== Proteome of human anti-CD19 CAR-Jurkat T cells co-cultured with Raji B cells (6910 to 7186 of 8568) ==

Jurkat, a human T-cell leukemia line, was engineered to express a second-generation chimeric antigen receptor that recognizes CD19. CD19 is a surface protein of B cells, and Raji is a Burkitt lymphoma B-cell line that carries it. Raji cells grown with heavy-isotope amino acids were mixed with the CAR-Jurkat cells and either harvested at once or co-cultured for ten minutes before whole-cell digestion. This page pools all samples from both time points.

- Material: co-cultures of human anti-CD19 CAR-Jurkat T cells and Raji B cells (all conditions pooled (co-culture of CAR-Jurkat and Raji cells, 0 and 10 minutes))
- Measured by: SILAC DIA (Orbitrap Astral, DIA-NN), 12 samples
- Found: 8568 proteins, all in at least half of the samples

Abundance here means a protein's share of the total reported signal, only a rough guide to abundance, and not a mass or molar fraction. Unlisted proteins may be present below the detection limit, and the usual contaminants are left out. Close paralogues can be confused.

6910. Transmembrane protein 263 (TMEM263) [Q8WUH6]: 9.3 ppm
6911. 2-phosphoxylose phosphatase 1 (PXYLP1) [Q8TE99]: 9.3 ppm
6912. PPP2R1A-PPP2R2A-interacting phosphatase regulator 1 (PABIR1) [Q96E09]: 9.3 ppm
6913. Testis-specific Y-encoded-like protein 1 (TSPYL1) [Q9H0U9]: 9.3 ppm
6914. Phytanoyl-CoA dioxygenase, peroxisomal (PHYH) [O14832]: 9.3 ppm
6915. Hydroxylysine kinase (HYKK) [A2RU49]: 9.3 ppm, seen in 11 of 12
6916. Piezo-type mechanosensitive ion channel component 1 (PIEZO1) [Q92508]: 9.3 ppm
6917. HAUS augmin-like complex subunit 7 (HAUS7) [Q99871]: 9.3 ppm
6918. C-type lectin domain family 2 member D (CLEC2D) [Q9UHP7]: 9.3 ppm
6919. Ankyrin repeat and IBR domain-containing protein 1 (ANKIB1) [Q9P2G1]: 9.3 ppm
6920. CMP-N-acetylneuraminate-beta-galactosamide-alpha-2,3-sialyltransferase 2 (ST3GAL2) [Q16842]: 9.3 ppm
6921. Baculoviral IAP repeat-containing protein 2 (BIRC2) [Q13490]: 9.2 ppm
6922. F-box/LRR-repeat protein 4 (FBXL4) [Q9UKA2]: 9.2 ppm
6923. PHD finger protein 20 (PHF20) [Q9BVI0]: 9.2 ppm
6924. Zinc transporter ZIP6 (SLC39A6) [Q13433]: 9.2 ppm
6925. Coiled-coil domain-containing protein 62 (CCDC62) [Q6P9F0]: 9.2 ppm, seen in 10 of 12
6926. Zinc finger and BTB domain-containing protein 32 (ZBTB32) [Q9Y2Y4]: 9.2 ppm, seen in 10 of 12
6927. PRELI domain containing protein 3B (PRELID3B) [Q9Y3B1]: 9.2 ppm
6928. Cytosolic arginine sensor for mTORC1 subunit 2 (CASTOR2) [A6NHX0]: 9.2 ppm
6929. Endoplasmic reticulum metallopeptidase 1 (ERMP1) [Q7Z2K6]: 9.2 ppm
6930. Unconventional myosin-Ie (MYO1E) [Q12965]: 9.2 ppm
6931. Electrogenic sodium bicarbonate cotransporter 1 (SLC4A4) [Q9Y6R1]: 9.2 ppm
6932. Ras-related protein Rap-2a (RAP2A) [P10114]: 9.2 ppm
6933. DNA polymerase zeta catalytic subunit (REV3L) [O60673]: 9.1 ppm
6934. Intermembrane lipid transfer protein VPS13B (VPS13B) [Q7Z7G8]: 9.1 ppm
6935. Zinc finger MIZ domain-containing protein 1 (ZMIZ1) [Q9ULJ6]: 9.1 ppm
6936. Stromal cell-derived factor 2 (SDF2) [Q99470]: 9.1 ppm
6937. F-box/WD repeat-containing protein 9 (FBXW9) [Q5XUX1]: 9.1 ppm
6938. Homeobox protein PKNOX1 (PKNOX1) [P55347]: 9.1 ppm
6939. Allograft inflammatory factor 1-like (AIF1L) [Q9BQI0]: 9.1 ppm
6940. Mdm2-binding protein (MTBP) [Q96DY7]: 9.1 ppm
6941. Mitochondrial inner membrane protease ATP23 homolog (ATP23) [Q9Y6H3]: 9.1 ppm
6942. Interleukin-1 receptor-associated kinase 1 (IRAK1) [P51617]: 9.1 ppm
6943. E3 ubiquitin-protein ligase Praja-2 (PJA2) [O43164]: 9.1 ppm
6944. Vascular endothelial zinc finger 1 (VEZF1) [Q14119]: 9.1 ppm
6945. Mitogen-activated protein kinase-binding protein 1 (MAPKBP1) [O60336]: 9.1 ppm
6946. Diacylglycerol kinase theta (DGKQ) [P52824]: 9.1 ppm
6947. Zinc finger and SCAN domain-containing protein 22 (ZSCAN22) [P10073]: 9.1 ppm, seen in 11 of 12
6948. ATP-binding cassette sub-family D member 1 (ABCD1) [P33897]: 9.1 ppm
6949. Spermatogenesis-associated protein 33 (SPATA33) [Q96N06]: 9.1 ppm
6950. Dehydrodolichyl diphosphate synthase complex subunit DHDDS (DHDDS) [Q86SQ9]: 9.1 ppm
6951. Very low-density lipoprotein receptor (VLDLR) [P98155]: 9.1 ppm
6952. CDAN1-interacting nuclease 1 (CDIN1) [Q9Y2V0]: 9.1 ppm
6953. Zinc finger protein 646 (ZNF646) [O15015]: 9.1 ppm
6954. Phospholipid-transporting ATPase IH (ATP11A) [P98196]: 9.1 ppm
6955. Protein TESPA1 (TESPA1) [A2RU30]: 9.1 ppm
6956. Sodium-coupled neutral amino acid symporter 2 (SLC38A2) [Q96QD8]: 9.1 ppm
6957. DNA-directed primase/polymerase protein (PRIMPOL) [Q96LW4]: 9 ppm
6958. Protein capicua homolog (CIC) [Q96RK0]: 9 ppm
6959. Phosphatidylinositol 3-kinase regulatory subunit beta (PIK3R2) [O00459]: 9 ppm
6960. DNA-directed RNA polymerase I subunit RPA12 (POLR1H) [Q9P1U0]: 9 ppm
6961. Unconventional myosin-Vb (MYO5B) [Q9ULV0]: 9 ppm
6962. Ubiquitin-like modifier-activating enzyme 7 (UBA7) [P41226]: 9 ppm
6963. Peroxynitrite isomerase THAP4 (THAP4) [Q8WY91]: 9 ppm
6964. F-box only protein 9 (FBXO9) [Q9UK97]: 9 ppm
6965. Decapping and exoribonuclease protein (DXO) [O77932]: 9 ppm
6966. Zinc finger homeobox protein 3 (ZFHX3) [Q15911]: 9 ppm, seen in 10 of 12
6967. Protein YIPF5 (YIPF5) [Q969M3]: 9 ppm
6968. Sialate O-acetylesterase (SIAE) [Q9HAT2]: 9 ppm
6969. Twisted gastrulation protein homolog 1 (TWSG1) [Q9GZX9]: 9 ppm
6970. CD27 antigen (CD27) [P26842]: 9 ppm
6971. Transmembrane protein 231 (TMEM231) [Q9H6L2]: 9 ppm
6972. AP-3 complex subunit beta-2 (AP3B2) [Q13367]: 9 ppm
6973. PH domain leucine-rich repeat-containing protein phosphatase 2 (PHLPP2) [Q6ZVD8]: 9 ppm
6974. Protein AMN1 homolog (AMN1) [Q8IY45]: 9 ppm
6975. Microtubule organization protein AKNA (AKNA) [Q7Z591]: 9 ppm
6976. GTPase IMAP family member 2 (GIMAP2) [Q9UG22]: 9 ppm
6977. Threonine aspartase 1 (TASP1) [Q9H6P5]: 9 ppm
6978. UPF0606 protein KIAA1549 (KIAA1549) [Q9HCM3]: 9 ppm
6979. DNA replication factor Cdt1 (CDT1) [Q9H211]: 9 ppm
6980. Butyrophilin subfamily 3 member A2 (BTN3A2) [P78410]: 8.9 ppm
6981. WD repeat domain-containing protein 83 (WDR83) [Q9BRX9]: 8.9 ppm
6982. Transmembrane protein 102 (TMEM102) [Q8N9M5]: 8.9 ppm
6983. Glycine dehydrogenase (decarboxylating), mitochondrial (GLDC) [P23378]: 8.9 ppm
6984. Single-strand selective monofunctional uracil DNA glycosylase (SMUG1) [Q53HV7]: 8.9 ppm
6985. Bifunctional 3'-phosphoadenosine 5'-phosphosulfate synthase 2 (PAPSS2) [O95340]: 8.9 ppm
6986. Protein angel homolog 1 (ANGEL1) [Q9UNK9]: 8.9 ppm
6987. Serine/threonine-protein kinase Nek1 (NEK1) [Q96PY6]: 8.9 ppm
6988. Proline-rich protein 14 (PRR14) [Q9BWN1]: 8.9 ppm, seen in 11 of 12
6989. Transient receptor potential cation channel subfamily M member 7 (TRPM7) [Q96QT4]: 8.9 ppm
6990. Plastin-3 (PLS3) [P13797]: 8.9 ppm
6991. Serine/threonine-protein phosphatase 2A regulatory subunit B'' subunit beta (PPP2R3B) [Q9Y5P8]: 8.9 ppm, seen in 11 of 12
6992. ATP-binding cassette sub-family C member 5 (ABCC5) [O15440]: 8.9 ppm
6993. Forkhead box protein P4 (FOXP4) [Q8IVH2]: 8.9 ppm
6994. Zinc fingers and homeoboxes protein 3 (ZHX3) [Q9H4I2]: 8.9 ppm
6995. Zinc finger protein 319 (ZNF319) [Q9P2F9]: 8.9 ppm, seen in 11 of 12
6996. Amyloid-beta precursor protein (APP) [P05067]: 8.9 ppm
6997. Protein FAM221A (FAM221A) [A4D161]: 8.9 ppm
6998. AP-5 complex subunit zeta-1 (AP5Z1) [O43299]: 8.8 ppm
6999. USP6 N-terminal-like protein (USP6NL) [Q92738]: 8.8 ppm
7000. Methyltransferase HEMK2 (HEMK2) [Q9Y5N5]: 8.8 ppm
7001. Mitochondrial nicotinamide adenine dinucleotide transporter SLC25A51 (SLC25A51) [Q9H1U9]: 8.8 ppm
7002. NAD-dependent protein deacetylase sirtuin-7 (SIRT7) [Q9NRC8]: 8.8 ppm
7003. Calcipressin-1 (RCAN1) [P53805]: 8.8 ppm
7004. Telomeric repeat-binding factor 1 (TERF1) [P54274]: 8.8 ppm
7005. Coiled-coil domain-containing protein 169 (CCDC169) [A6NNP5]: 8.8 ppm, seen in 9 of 12
7006. FHF complex subunit HOOK-interacting protein 1B (FHIP1B) [Q8N612]: 8.8 ppm
7007. Myotubularin-related protein 10 (MTMR10) [Q9NXD2]: 8.8 ppm
7008. Coiled-coil domain-containing protein 71L (CCDC71L) [Q8N9Z2]: 8.8 ppm
7009. Cytochrome c oxidase assembly protein COX18, mitochondrial (COX18) [Q8N8Q8]: 8.8 ppm
7010. Receptor-interacting serine/threonine-protein kinase 3 (RIPK3) [Q9Y572]: 8.8 ppm
7011. Caspase-9 (CASP9) [P55211]: 8.8 ppm
7012. IgG receptor FcRn large subunit p51 (FCGRT) [P55899]: 8.8 ppm
7013. Essential MCU regulator, mitochondrial (SMDT1) [Q9H4I9]: 8.8 ppm
7014. Adenine DNA glycosylase (MUTYH) [Q9UIF7]: 8.8 ppm
7015. 2-hydroxyacylsphingosine 1-beta-galactosyltransferase (UGT8) [Q16880]: 8.8 ppm
7016. GSK3B-interacting protein (GSKIP) [Q9P0R6]: 8.8 ppm
7017. IQ calmodulin-binding motif-containing protein 1 (IQCB1) [Q15051]: 8.8 ppm
7018. RPA-related protein RADX (RADX) [Q6NSI4]: 8.7 ppm
7019. Fanconi anemia group E protein (FANCE) [Q9HB96]: 8.7 ppm
7020. Peroxisomal membrane protein 4 (PXMP4) [Q9Y6I8]: 8.7 ppm
7021. Myocardin-related transcription factor A (MRTFA) [Q969V6]: 8.7 ppm
7022. GON-4-like protein (GON4L) [Q3T8J9]: 8.7 ppm
7023. Dihydropyrimidinase-related protein 3 (DPYSL3) [Q14195]: 8.7 ppm, seen in 11 of 12
7024. AFG1-like ATPase (AFG1L) [Q8WV93]: 8.7 ppm
7025. Unconventional myosin-XIX (MYO19) [Q96H55]: 8.7 ppm
7026. Creatine kinase U-type, mitochondrial (CKMT1A) [P12532]: 8.7 ppm
7027. Receptor expression-enhancing protein 3 (REEP3) [Q6NUK4]: 8.7 ppm
7028. TOM1-like protein 1 (TOM1L1) [O75674]: 8.7 ppm
7029. DNA-directed RNA polymerase III subunit RPC10 (POLR3K) [Q9Y2Y1]: 8.7 ppm
7030. UPF0415 protein C7orf25 (C7orf25) [Q9BPX7]: 8.7 ppm
7031. Choline/ethanolamine kinase (CHKB) [Q9Y259]: 8.7 ppm
7032. Cystatin-F (CST7) [O76096]: 8.7 ppm
7033. Mitogen-activated protein kinase kinase kinase kinase 2 (MAP4K2) [Q12851]: 8.7 ppm
7034. Inhibitor of growth protein 1 (ING1) [Q9UK53]: 8.7 ppm
7035. Kinesin-like protein KIF1A (KIF1A) [Q12756]: 8.7 ppm, seen in 11 of 12
7036. Transmembrane protein 39A (TMEM39A) [Q9NV64]: 8.6 ppm, seen in 11 of 12
7037. RUN domain-containing protein 1 (RUNDC1) [Q96C34]: 8.6 ppm
7038. Transmembrane protein 41B (TMEM41B) [Q5BJD5]: 8.6 ppm
7039. Kinesin-like protein KIF18A (KIF18A) [Q8NI77]: 8.6 ppm
7040. Transmembrane protein 164 (TMEM164) [Q5U3C3]: 8.6 ppm, seen in 10 of 12
7041. Reversion-inducing cysteine-rich protein with Kazal motifs (RECK) [O95980]: 8.6 ppm
7042. E3 ubiquitin-protein ligase RNF10 (RNF10) [Q8N5U6]: 8.6 ppm
7043. Cytochrome c oxidase assembly factor 5 (COA5) [Q86WW8]: 8.6 ppm
7044. Gametogenetin-binding protein 2 (GGNBP2) [Q9H3C7]: 8.6 ppm
7045. Suppressor of IKBKE 1 (SIKE1) [Q9BRV8]: 8.6 ppm
7046. Transmembrane protein 41A (TMEM41A) [Q96HV5]: 8.6 ppm
7047. TOM1-like protein 2 (TOM1L2) [Q6ZVM7]: 8.6 ppm
7048. TBC1 domain family member 7 (TBC1D7) [Q9P0N9]: 8.6 ppm
7049. Taperin (TPRN) [Q4KMQ1]: 8.6 ppm
7050. Radical S-adenosyl methionine domain-containing protein 1, mitochondrial (RSAD1) [Q9HA92]: 8.6 ppm
7051. Protein kinase C and casein kinase substrate in neurons protein 3 (PACSIN3) [Q9UKS6]: 8.6 ppm
7052. Prostate tumor-overexpressed gene 1 protein (PTOV1) [Q86YD1]: 8.6 ppm
7053. Shugoshin 2 (SGO2) [Q562F6]: 8.6 ppm
7054. Zinc finger protein 131 (ZNF131) [P52739]: 8.6 ppm
7055. Complement C3 (C3) [P01024]: 8.6 ppm
7056. Membrane-associated guanylate kinase, WW and PDZ domain-containing protein 1 (MAGI1) [Q96QZ7]: 8.6 ppm
7057. Lysosomal phospholipase A and acyltransferase (PLA2G15) [Q8NCC3]: 8.6 ppm
7058. Protein kinase C epsilon type (PRKCE) [Q02156]: 8.5 ppm
7059. Macrophage immunometabolism regulator (MACIR) [Q96GV9]: 8.5 ppm
7060. Transmembrane protein with metallophosphoesterase domain (TMPPE) [Q6ZT21]: 8.5 ppm
7061. PDZ domain-containing protein 8 (PDZD8) [Q8NEN9]: 8.5 ppm
7062. Abscission/NoCut checkpoint regulator (ZFYVE19) [Q96K21]: 8.5 ppm, seen in 10 of 12
7063. BBSome complex member BBS4 (BBS4) [Q96RK4]: 8.5 ppm
7064. Dystroglycan 1 (DAG1) [Q14118]: 8.5 ppm
7065. E3 ubiquitin-protein ligase SIAH1 (SIAH1) [Q8IUQ4]: 8.5 ppm
7066. tRNA pseudouridine synthase-like 1 (PUSL1) [Q8N0Z8]: 8.5 ppm
7067. Trimeric intracellular cation channel type A (TMEM38A) [Q9H6F2]: 8.5 ppm
7068. Ketohexokinase (KHK) [P50053]: 8.5 ppm
7069. E3 ubiquitin-protein ligase Topors (TOPORS) [Q9NS56]: 8.5 ppm
7070. Period circadian protein homolog 1 (PER1) [O15534]: 8.4 ppm
7071. Zinc finger protein 618 (ZNF618) [Q5T7W0]: 8.4 ppm, seen in 11 of 12
7072. Endoribonuclease ZC3H12A (ZC3H12A) [Q5D1E8]: 8.4 ppm
7073. Protein phosphatase Slingshot homolog 2 (SSH2) [Q76I76]: 8.4 ppm
7074. DNA excision repair protein ERCC-8 (ERCC8) [Q13216]: 8.4 ppm
7075. COX assembly mitochondrial protein homolog (CMC1) [Q7Z7K0]: 8.4 ppm
7076. AP-4 complex subunit mu-1 (AP4M1) [O00189]: 8.4 ppm
7077. Transmembrane protein 143 (TMEM143) [Q96AN5]: 8.4 ppm
7078. E3 SUMO-protein ligase PIAS3 (PIAS3) [Q9Y6X2]: 8.4 ppm
7079. Abnormal spindle-like microcephaly-associated protein (ASPM) [Q8IZT6]: 8.4 ppm
7080. Transcription factor 4 (TCF4) [P15884]: 8.4 ppm
7081. Kunitz-type protease inhibitor 1 (SPINT1) [O43278]: 8.4 ppm
7082. Peroxisome assembly protein 12 (PEX12) [O00623]: 8.4 ppm
7083. StAR-related lipid transfer protein 3 (STARD3) [Q14849]: 8.4 ppm
7084. M-phase phosphoprotein 9 (MPHOSPH9) [Q99550]: 8.4 ppm
7085. AN1-type zinc finger protein 3 (ZFAND3) [Q9H8U3]: 8.4 ppm
7086. DNA helicase MCM8 (MCM8) [Q9UJA3]: 8.4 ppm
7087. Nuclear factor of activated T-cells 5 (NFAT5) [O94916]: 8.4 ppm
7088. Acetyl-CoA carboxylase 2 (ACACB) [O00763]: 8.4 ppm
7089. Nostrin (NOSTRIN) [Q8IVI9]: 8.4 ppm, seen in 10 of 12
7090. Ras-related protein Rab-6B (RAB6B) [Q9NRW1]: 8.4 ppm
7091. Solute carrier family 35 member B1 (SLC35B1) [P78383]: 8.4 ppm
7092. Syntaxin-10 (STX10) [O60499]: 8.3 ppm
7093. Glycogen phosphorylase, liver form (PYGL) [P06737]: 8.3 ppm
7094. BLOC-3 complex member HPS4 (HPS4) [Q9NQG7]: 8.3 ppm
7095. Ras-related protein Rab-37 (RAB37) [Q96AX2]: 8.3 ppm
7096. C1GALT1-specific chaperone 1 (C1GALT1C1) [Q96EU7]: 8.3 ppm
7097. MPN domain-containing protein (MPND) [Q8N594]: 8.3 ppm, seen in 11 of 12
7098. Histone H3-like centromeric protein A (CENPA) [P49450]: 8.3 ppm
7099. Transcriptional enhancer factor TEF-3 (TEAD4) [Q15561]: 8.3 ppm
7100. Protein NPAT (NPAT) [Q14207]: 8.3 ppm
7101. WD repeat-containing protein 19 (WDR19) [Q8NEZ3]: 8.3 ppm
7102. Arf-GAP with SH3 domain, ANK repeat and PH domain-containing protein 3 (ASAP3) [Q8TDY4]: 8.3 ppm
7103. Desmoplakin (DSP) [P15924]: 8.3 ppm, seen in 11 of 12
7104. Nocturnin (NOCT) [Q9UK39]: 8.3 ppm
7105. Roquin-2 (RC3H2) [Q9HBD1]: 8.3 ppm, seen in 9 of 12
7106. Centrosomal protein of 85 kDa-like (CEP85L) [Q5SZL2]: 8.3 ppm
7107. Centrosomal protein of 83 kDa (CEP83) [Q9Y592]: 8.3 ppm
7108. Hsp90 co-chaperone Cdc37-like 1 (CDC37L1) [Q7L3B6]: 8.3 ppm
7109. G patch domain-containing protein 2-like (GPATCH2L) [Q9NWQ4]: 8.3 ppm
7110. Ubiquitin-conjugating enzyme E2 J2 (UBE2J2) [Q8N2K1]: 8.2 ppm
7111. MAP3K12-binding inhibitory protein 1 (MBIP) [Q9NS73]: 8.2 ppm
7112. Tyrosine-protein phosphatase non-receptor type 12 (PTPN12) [Q05209]: 8.2 ppm
7113. Interleukin-18 (IL18) [Q14116]: 8.2 ppm
7114. Alpha-1,6-mannosylglycoprotein 6-beta-N-acetylglucosaminyltransferase A (MGAT5) [Q09328]: 8.2 ppm
7115. Homeobox protein Hox-B4 (HOXB4) [P17483]: 8.2 ppm
7116. Inversin (INVS) [Q9Y283]: 8.2 ppm
7117. RWD domain-containing protein 2B (RWDD2B) [P57060]: 8.2 ppm
7118. F-box only protein 41 (FBXO41) [Q8TF61]: 8.2 ppm
7119. Succinate dehydrogenase [ubiquinone] cytochrome b small subunit, mitochondrial (SDHD) [O14521]: 8.2 ppm
7120. Small G protein signaling modulator 2 (SGSM2) [O43147]: 8.2 ppm
7121. Protein kinase C zeta type (PRKCZ) [Q05513]: 8.2 ppm
7122. Arylsulfatase B (ARSB) [P15848]: 8.2 ppm
7123. STE20-related kinase adapter protein alpha (STRADA) [Q7RTN6]: 8.2 ppm
7124. Monocarboxylate transporter 2 (SLC16A7) [O60669]: 8.2 ppm
7125. F-box/LRR-repeat protein 15 (FBXL15) [Q9H469]: 8.2 ppm
7126. Transcription factor MafK (MAFK) [O60675]: 8.2 ppm
7127. [Pyruvate dehydrogenase [acetyl-transferring]]-phosphatase 2, mitochondrial (PDP2) [Q9P2J9]: 8.2 ppm
7128. Peptide chain release factor 1-like, mitochondrial (MTRF1L) [Q9UGC7]: 8.1 ppm
7129. Protein unc-93 homolog B1 (UNC93B1) [Q9H1C4]: 8.1 ppm
7130. Serine incorporator 1 (SERINC1) [Q9NRX5]: 8.1 ppm
7131. Ensconsin (MAP7) [Q14244]: 8.1 ppm, seen in 11 of 12
7132. Malignant fibrous histiocytoma-amplified sequence 1 (MFHAS1) [Q9Y4C4]: 8.1 ppm
7133. Neugrin (NGRN) [Q9NPE2]: 8.1 ppm
7134. BEN domain-containing protein 5 (BEND5) [Q7L4P6]: 8.1 ppm
7135. TLC domain-containing protein 3A (TLCD3A) [Q8TBR7]: 8.1 ppm
7136. Calpain small subunit 2 (CAPNS2) [Q96L46]: 8.1 ppm
7137. Glycoprotein-N-acetylgalactosamine 3-beta-galactosyltransferase 1 (C1GALT1) [Q9NS00]: 8.1 ppm
7138. Transcription initiation factor TFIID subunit 9B (TAF9B) [Q9HBM6]: 8.1 ppm
7139. Kelch-like protein 6 (KLHL6) [Q8WZ60]: 8.1 ppm
7140. Protein YIF1A (YIF1A) [O95070]: 8.1 ppm
7141. Mechanosensitive cation channel TMEM63A (TMEM63A) [O94886]: 8.1 ppm
7142. Ubiquitin carboxyl-terminal hydrolase 45 (USP45) [Q70EL2]: 8.1 ppm
7143. Ras-related protein Rab-3A (RAB3A) [P20336]: 8.1 ppm
7144. Macoilin (MACO1) [Q8N5G2]: 8.1 ppm
7145. PH domain leucine-rich repeat-containing protein phosphatase 1 (PHLPP1) [O60346]: 8.1 ppm
7146. Zinc finger protein 329 (ZNF329) [Q86UD4]: 8.1 ppm, seen in 10 of 12
7147. Zinc finger E-box-binding homeobox 2 (ZEB2) [O60315]: 8.1 ppm
7148. Copper-transporting ATPase 1 (ATP7A) [Q04656]: 8.1 ppm
7149. Histone-lysine N-methyltransferase SUV39H1 (SUV39H1) [O43463]: 8.1 ppm
7150. Fucose-1-phosphate guanylyltransferase (FPGT) [O14772]: 8.1 ppm
7151. Gamma-1-syntrophin (SNTG1) [Q9NSN8]: 8 ppm
7152. Mediator of RNA polymerase II transcription subunit 12-like protein (MED12L) [Q86YW9]: 8 ppm
7153. Cyclin-Q (CCNQ) [Q8N1B3]: 8 ppm
7154. Glutaredoxin-2, mitochondrial (GLRX2) [Q9NS18]: 8 ppm
7155. CCAAT/enhancer-binding protein beta (CEBPB) [P17676]: 8 ppm
7156. Tumor necrosis factor receptor superfamily member 10A (TNFRSF10A) [O00220]: 8 ppm, seen in 10 of 12
7157. Interferon-related developmental regulator 1 (IFRD1) [O00458]: 8 ppm
7158. DDB1- and CUL4-associated factor 4 (DCAF4) [Q8WV16]: 8 ppm
7159. F-box/WD repeat-containing protein 5 (FBXW5) [Q969U6]: 8 ppm, seen in 11 of 12
7160. UDP-GalNAc:beta-1,3-N-acetylgalactosaminyltransferase 2 (B3GALNT2) [Q8NCR0]: 8 ppm
7161. Protein C19orf12 (C19orf12) [Q9NSK7]: 8 ppm
7162. E3 ubiquitin-protein ligase SMURF2 (SMURF2) [Q9HAU4]: 8 ppm
7163. Nebulette (NEBL) [O76041]: 8 ppm
7164. Nicotinate phosphoribosyltransferase (NAPRT) [Q6XQN6]: 8 ppm
7165. Natural cytotoxicity triggering receptor 3 ligand 1 (NCR3LG1) [Q68D85]: 8 ppm
7166. Breast cancer metastasis-suppressor 1-like protein (BRMS1L) [Q5PSV4]: 8 ppm
7167. La-related protein 1B (LARP1B) [Q659C4]: 8 ppm
7168. Protein OSCP1 (OSCP1) [Q8WVF1]: 8 ppm
7169. Zinc finger protein DPF3 (DPF3) [Q92784]: 8 ppm
7170. Ran guanine nucleotide release factor (RANGRF) [Q9HD47]: 8 ppm
7171. Progestin and adipoQ receptor family member 4 (PAQR4) [Q8N4S7]: 8 ppm
7172. Sulfhydryl oxidase 1 (QSOX1) [O00391]: 8 ppm
7173. KxDL motif-containing protein 1 (KXD1) [Q9BQD3]: 8 ppm
7174. Uracil phosphoribosyltransferase homolog (UPRT) [Q96BW1]: 8 ppm
7175. Protein-L-isoaspartate O-methyltransferase domain-containing protein 1 (PCMTD1) [Q96MG8]: 7.9 ppm
7176. F-box only protein 44 (FBXO44) [Q9H4M3]: 7.9 ppm
7177. Tetraspanin-31 (TSPAN31) [Q12999]: 7.9 ppm
7178. G-protein coupled receptor-associated protein LMBRD2 (LMBRD2) [Q68DH5]: 7.9 ppm
7179. Sphingolipid delta(4)-desaturase DES1 (DEGS1) [O15121]: 7.9 ppm
7180. Lysine-specific demethylase 4C (KDM4C) [Q9H3R0]: 7.9 ppm
7181. Microtubule-associated serine/threonine-protein kinase 4 (MAST4) [O15021]: 7.9 ppm
7182. LysM and putative peptidoglycan-binding domain-containing protein 1 (LYSMD1) [Q96S90]: 7.9 ppm
7183. Calpain-15 (CAPN15) [O75808]: 7.9 ppm
7184. Transcription factor Sp2 (SP2) [Q02086]: 7.9 ppm
7185. Four and a half LIM domains protein 3 (FHL3) [Q13643]: 7.9 ppm
7186. Tumor necrosis factor receptor superfamily member 4 (TNFRSF4) [P43489]: 7.9 ppm